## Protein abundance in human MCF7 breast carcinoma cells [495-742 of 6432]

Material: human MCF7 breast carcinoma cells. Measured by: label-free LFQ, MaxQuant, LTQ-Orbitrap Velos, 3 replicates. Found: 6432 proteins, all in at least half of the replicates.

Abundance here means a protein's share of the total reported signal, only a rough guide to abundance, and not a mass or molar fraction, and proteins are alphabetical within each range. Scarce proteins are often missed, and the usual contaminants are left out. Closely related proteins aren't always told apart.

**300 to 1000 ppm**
gene,accession,name
ABAT,P80404,"4-aminobutyrate aminotransferase, mitochondrial"
ABCE1,P61221,ATP-binding cassette sub-family E member 1
ABCF1,Q8NE71,ATP-binding cassette sub-family F member 1
ACTR2,P61160,Actin-related protein 2
ADAR,P55265,Double-stranded RNA-specific adenosine deaminase
ADSL,P30566,Adenylosuccinate lyase
AGO2,Q9UKV8,Protein argonaute-2
AP1G1,O43747,AP-1 complex subunit gamma-1
ARHGAP1,Q07960,Rho GTPase-activating protein 1
ARHGDIA,P52565,Rho GDP-dissociation inhibitor 1
ARL8A,Q96BM9,ADP-ribosylation factor-like protein 8A
ASMTL,O95671,Probable bifunctional dTTP/UTP pyrophosphatase/methyltransferase protein
ATAD2,Q6PL18,ATPase family AAA domain-containing protein 2
ATP5F1C,P36542,"ATP synthase F(1) complex subunit gamma, mitochondrial"
ATP5PB,P24539,"ATP synthase peripheral stalk subunit b, mitochondrial"
BAZ1B,Q9UIG0,Tyrosine-protein kinase BAZ1B
BCAP31,P51572,B-cell receptor-associated protein 31
BOP1,Q14137,Ribosome biogenesis protein BOP1
CAP1,Q01518,Adenylyl cyclase-associated protein 1
CBR1,P16152,Carbonyl reductase [NADPH] 1
CCAR2,Q8N163,Cell cycle and apoptosis regulator protein 2
CDC37,Q16543,Hsp90 co-chaperone Cdc37
CDK1,P06493,Cyclin-dependent kinase 1
CEBPZ,Q03701,CCAAT/enhancer-binding protein zeta
CKMT1A,P12532,"Creatine kinase U-type, mitochondrial"
COPS2,P61201,COP9 signalosome complex subunit 2
COPS3,Q9UNS2,COP9 signalosome complex subunit 3
COPZ1,P61923,Coatomer subunit zeta-1
COX4I1,P13073,"Cytochrome c oxidase subunit 4 isoform 1, mitochondrial"
CS,O75390,"Citrate synthase, mitochondrial"
CSRP1,P21291,Cysteine and glycine-rich protein 1
CTPS1,P17812,CTP synthase 1
CTSD,P07339,Cathepsin D
CYFIP1,Q7L576,Cytoplasmic FMR1-interacting protein 1
DAD1,P61803,Dolichyl-diphosphooligosaccharide--protein glycosyltransferase subunit DAD1
DBI,P07108,Acyl-CoA-binding protein
DCTN1,Q14203,Dynactin subunit 1
DDX17,Q92841,Probable ATP-dependent RNA helicase DDX17
DDX6,P26196,Probable ATP-dependent RNA helicase DDX6
DEK,P35659,Protein DEK
DHX29,Q7Z478,ATP-dependent RNA helicase DHX29
DNAJA2,O60884,DnaJ homolog subfamily A member 2
DNAJA3,Q96EY1,"DnaJ homolog subfamily A member 3, mitochondrial"
DNAJB1,P25685,DnaJ homolog subfamily B member 1
DNAJC9,Q8WXX5,DnaJ homolog subfamily C member 9
DNMT1,P26358,DNA (cytosine-5)-methyltransferase 1
DPP3,Q9NY33,Dipeptidyl peptidase 3
DSTN,P60981,Destrin
EHD1,Q9H4M9,EH domain-containing protein 1
EIF2A,Q9BY44,Eukaryotic translation initiation factor 2A
EIF2AK2,P19525,"Interferon-induced, double-stranded RNA-activated protein kinase"
EIF2S2,P20042,Eukaryotic translation initiation factor 2 subunit 2
EIF3E,P60228,Eukaryotic translation initiation factor 3 subunit E
EIF3F,O00303,Eukaryotic translation initiation factor 3 subunit F
EIF3G,O75821,Eukaryotic translation initiation factor 3 subunit G
EIF4A3,P38919,Eukaryotic initiation factor 4A-III
EIF4H,Q15056,Eukaryotic translation initiation factor 4H
EIF5B,O60841,Eukaryotic translation initiation factor 5B
ELOB,Q15370,Elongin-B
ERLIN2,O94905,Erlin-2
ERP44,Q9BS26,Endoplasmic reticulum resident protein 44
ESRP1,Q6NXG1,Epithelial splicing regulatory protein 1
EVPL,Q92817,Envoplakin
FDFT1,P37268,Squalene synthase
FDPS,P14324,Farnesyl pyrophosphate synthase
FIS1,Q9Y3D6,Mitochondrial fission 1 protein
FTH1,P02794,Ferritin heavy chain
FTSJ3,Q8IY81,pre-rRNA 2'-O-ribose RNA methyltransferase FTSJ3
FUBP3,Q96I24,Far upstream element-binding protein 3
G3BP2,Q9UN86,Ras GTPase-activating protein-binding protein 2
GDI1,P31150,Rab GDP dissociation inhibitor alpha
GFM1,Q96RP9,"Elongation factor G, mitochondrial"
GFPT1,Q06210,Glutamine--fructose-6-phosphate aminotransferase [isomerizing] 1
GFUS,Q13630,GDP-L-fucose synthase
GLB1,P16278,Beta-galactosidase
GLRX3,O76003,Glutaredoxin-3
GRPEL1,Q9HAV7,"GrpE protein homolog 1, mitochondrial"
GSTK1,Q9Y2Q3,Glutathione S-transferase kappa 1
H2BC21,Q16778,Histone H2B type 2-E
H3-7,Q5TEC6,Histone H3-7
HADHB,P55084,"Trifunctional enzyme subunit beta, mitochondrial"
HEATR1,Q9H583,HEAT repeat-containing protein 1
HEATR6,Q6AI08,HEAT repeat-containing protein 6
HMGB2,P26583,High mobility group protein B2
HNRNPA1,P09651,Heterogeneous nuclear ribonucleoprotein A1
HNRNPDL,O14979,Heterogeneous nuclear ribonucleoprotein D-like
HNRNPH3,P31942,Heterogeneous nuclear ribonucleoprotein H3
HSD17B10,Q99714,3-hydroxyacyl-CoA dehydrogenase type-2
HSD17B4,P51659,Peroxisomal multifunctional enzyme type 2
IARS2,Q9NSE4,"Isoleucine--tRNA ligase, mitochondrial"
IDE,P14735,Insulin-degrading enzyme
IDH3A,P50213,"Isocitrate dehydrogenase [NAD] subunit alpha, mitochondrial"
IDH3B,O43837,"Isocitrate dehydrogenase [NAD] subunit beta, mitochondrial"
INPP4B,O15327,Inositol polyphosphate 4-phosphatase type II
IPO7,O95373,Importin-7
ISOC1,Q96CN7,Isochorismatase domain-containing protein 1
KPNA1,P52294,Importin subunit alpha-5
KTN1,Q86UP2,Kinectin
LARP1,Q6PKG0,La-related protein 1
LMAN1,P49257,Protein ERGIC-53
LMNB2,Q03252,Lamin-B2
LSM4,Q9Y4Z0,U6 snRNA-associated Sm-like protein LSm4
LTA4H,P09960,Leukotriene A-4 hydrolase
MAGOH,P61326,Protein mago nashi homolog
MDN1,Q9NU22,Midasin
MKI67,P46013,Proliferation marker protein Ki-67
MLPH,Q9BV36,Melanophilin
MRPL12,P52815,Large ribosomal subunit protein bL12m
MT-CO2,P00403,Cytochrome c oxidase subunit 2
MTCH2,Q9Y6C9,Mitochondrial carrier homolog 2
MYBBP1A,Q9BQG0,Myb-binding protein 1A
MYG1,Q9HB07,MYG1 exonuclease
MYH14,Q7Z406,Myosin-14
MYOF,Q9NZM1,Myoferlin
NAA10,P41227,N-alpha-acetyltransferase 10
NDUFA10,O95299,"NADH dehydrogenase [ubiquinone] 1 alpha subcomplex subunit 10, mitochondrial"
NDUFA4,O00483,Cytochrome c oxidase subunit NDUFA4
NDUFA9,Q16795,"NADH dehydrogenase [ubiquinone] 1 alpha subcomplex subunit 9, mitochondrial"
NDUFS1,P28331,"NADH-ubiquinone oxidoreductase 75 kDa subunit, mitochondrial"
NDUFS3,O75489,"NADH dehydrogenase [ubiquinone] iron-sulfur protein 3, mitochondrial"
NDUFV1,P49821,"NADH dehydrogenase [ubiquinone] flavoprotein 1, mitochondrial"
NIBAN2,Q96TA1,Protein Niban 2
NIFK,Q9BYG3,MKI67 FHA domain-interacting nucleolar phosphoprotein
NOP16,Q9Y3C1,Nucleolar protein 16
NQO1,P15559,NAD(P)H dehydrogenase [quinone] 1
NRBP1,Q9UHY1,Nuclear receptor-binding protein
NUDCD1,Q96RS6,NudC domain-containing protein 1
NUDT5,Q9UKK9,ADP-sugar pyrophosphatase
NUP155,O75694,Nuclear pore complex protein Nup155
NUP214,P35658,Nuclear pore complex protein Nup214
ORF1,O00369,
OTUB1,Q96FW1,Ubiquitin thioesterase OTUB1
PABPN1,Q86U42,Polyadenylate-binding protein 2
PAFAH1B3,Q15102,Platelet-activating factor acetylhydrolase IB subunit alpha1
PCBP1,Q15365,Poly(rC)-binding protein 1
PCK2,Q16822,"Phosphoenolpyruvate carboxykinase [GTP], mitochondrial"
PCYOX1,Q9UHG3,Prenylcysteine oxidase 1
PDCD6,O75340,Programmed cell death protein 6
PDXDC1,Q6P996,Pyridoxal-dependent decarboxylase domain-containing protein 1
PFAS,O15067,Phosphoribosylformylglycinamidine synthase
PFKL,P17858,"ATP-dependent 6-phosphofructokinase, liver type"
PGLS,O95336,6-phosphogluconolactonase
PGRMC1,O00264,Membrane-associated progesterone receptor component 1
PITRM1,Q5JRX3,"Presequence protease, mitochondrial"
PLCG1,P19174,"1-phosphatidylinositol 4,5-bisphosphate phosphodiesterase gamma-1"
PLK1,P53350,Serine/threonine-protein kinase PLK1
PMPCA,Q10713,Mitochondrial-processing peptidase subunit alpha
PNP,P00491,Purine nucleoside phosphorylase
PNPO,Q9NVS9,Pyridoxine-5'-phosphate oxidase
PPA2,Q9H2U2,"Inorganic pyrophosphatase 2, mitochondrial"
PPM1G,O15355,Protein phosphatase 1G
PPP6R3,Q5H9R7,Serine/threonine-protein phosphatase 6 regulatory subunit 3
PRDX4,Q13162,Peroxiredoxin-4
PSMB3,P49720,Proteasome subunit beta type-3
PSMB4,P28070,Proteasome subunit beta type-4
PSMB5,P28074,Proteasome subunit beta type-5
PSMC1,P62191,26S proteasome regulatory subunit 4
PSMC3,P17980,26S proteasome regulatory subunit 6A
PSMD8,P48556,26S proteasome non-ATPase regulatory subunit 8
PTGES2,Q9H7Z7,Prostaglandin E synthase 2
PTGES3,Q15185,Prostaglandin E synthase 3
PTPA,Q15257,Serine/threonine-protein phosphatase 2A activator
QARS1,P47897,Glutamine--tRNA ligase
RAB1A,P62820,Ras-related protein Rab-1A
RANBP1,P43487,Ran-specific GTPase-activating protein
RANBP2,P49792,E3 SUMO-protein ligase RanBP2
RANGAP1,P46060,Ran GTPase-activating protein 1
RBM14,Q96PK6,RNA-binding protein 14
RBM25,P49756,RNA-binding protein 25
RBM39,Q14498,RNA-binding protein 39
RBMX,P38159,"RNA-binding motif protein, X chromosome"
RCC1,P18754,Regulator of chromosome condensation
RECQL,P46063,ATP-dependent DNA helicase Q1
RNH1,P13489,Ribonuclease inhibitor
RO60,P10155,RNA-binding protein RO60
RPL10/RPL10L,P27635,Large ribosomal subunit protein uL16
RPL14,P50914,Large ribosomal subunit protein eL14
RPL17,P18621,Large ribosomal subunit protein uL22
RPL21,P46778,Large ribosomal subunit protein eL21
RPL24,P83731,Large ribosomal subunit protein eL24
RPL27,P61353,Large ribosomal subunit protein eL27
RPL9,P32969,Large ribosomal subunit protein uL6
RPLP2,P05387,Large ribosomal subunit protein P2
RPS10/RPS10P5,P46783,Small ribosomal subunit protein eS10
RPS13,P62277,Small ribosomal subunit protein uS15
RPS14,P62263,Small ribosomal subunit protein uS11
RPS23,P62266,Small ribosomal subunit protein uS12
RPS5,P46782,Small ribosomal subunit protein uS7
RSL1D1,O76021,Ribosomal L1 domain-containing protein 1
SAE1,Q9UBE0,SUMO-activating enzyme subunit 1
SAR1A,Q9NR31,Small COPII coat GTPase SAR1A
SART3,Q15020,"Spliceosome associated factor 3, U4/U6 recycling protein"
SDAD1,Q9NVU7,Protein SDA1 homolog
SEC22B,O75396,Vesicle-trafficking protein SEC22b
SEC31A,O94979,Protein transport protein Sec31A
SEPTIN7,Q16181,Septin-7
SET,Q01105,Protein SET
SF3A1,Q15459,Splicing factor 3A subunit 1
SFN,P31947,14-3-3 protein sigma
SLC25A5,P05141,ADP/ATP translocase 2
SLC44A2,Q8IWA5,Choline transporter-like protein 2
SLC7A5,Q01650,Large neutral amino acids transporter small subunit 1
SMC1A,Q14683,Structural maintenance of chromosomes protein 1A
SNRNP40,Q96DI7,U5 small nuclear ribonucleoprotein 40 kDa protein
SNRPA1,P09661,U2 small nuclear ribonucleoprotein A'
SNRPD3,P62318,Small nuclear ribonucleoprotein Sm D3
SORD,Q00796,Sorbitol dehydrogenase
SRI,P30626,Sorcin
SRM,P19623,Spermidine synthase
SRP68,Q9UHB9,Signal recognition particle subunit SRP68
SRP72,O76094,Signal recognition particle subunit SRP72
SRPRB,Q9Y5M8,Signal recognition particle receptor subunit beta
SRSF1,Q07955,Serine/arginine-rich splicing factor 1
SSR4,P51571,Translocon-associated protein subunit delta
SSRP1,Q08945,FACT complex subunit SSRP1
ST13/ST13P5/ST13P4,P50502,Hsc70-interacting protein
SUCLG2,Q96I99,"Succinate--CoA ligase [GDP-forming] subunit beta, mitochondrial"
SUPT16H,Q9Y5B9,FACT complex subunit SPT16
SURF4,O15260,Surfeit locus protein 4
SYNE2,Q8WXH0,Nesprin-2
TARDBP,Q13148,TAR DNA-binding protein 43
TMED10,P49755,Transmembrane emp24 domain-containing protein 10
TNPO3,Q9Y5L0,Transportin-3
TOMM34,Q15785,Mitochondrial import receptor subunit TOM34
TOP2A,P11388,DNA topoisomerase 2-alpha
TPM2,P07951,Tropomyosin beta chain
TTLL12,Q14166,Tubulin--tyrosine ligase-like protein 12
TUBA1A,Q71U36,Tubulin alpha-1A chain
TUBA1C,Q9BQE3,Tubulin alpha-1C chain
TUBB,P07437,Tubulin beta chain
TUBB2A,Q13885,Tubulin beta-2A chain
TXNDC5,Q8NBS9,Thioredoxin domain-containing protein 5
TXNL1,O43396,Thioredoxin-like protein 1
UBE2L3,P68036,Ubiquitin-conjugating enzyme E2 L3
UBE2V1,Q13404,Ubiquitin-conjugating enzyme E2 variant 1
UGP2,Q16851,UTP--glucose-1-phosphate uridylyltransferase
USP10,Q14694,Ubiquitin carboxyl-terminal hydrolase 10
USP15,Q9Y4E8,Ubiquitin carboxyl-terminal hydrolase 15
USP9X,Q93008,Ubiquitin carboxyl-terminal hydrolase 9X
UTP20,O75691,Small subunit processome component 20 homolog
VPS35,Q96QK1,Vacuolar protein sorting-associated protein 35
VPS45,Q9NRW7,Vacuolar protein sorting-associated protein 45
XPOT,O43592,Exportin-T
XRN2,Q9H0D6,5'-3' exoribonuclease 2
YWHAE,P62258,14-3-3 protein epsilon
ZC3HAV1,Q7Z2W4,Zinc finger CCCH-type antiviral protein 1
ZMPSTE24,O75844,CAAX prenyl protease 1 homolog
ZNF143,P52747,Zinc finger protein 143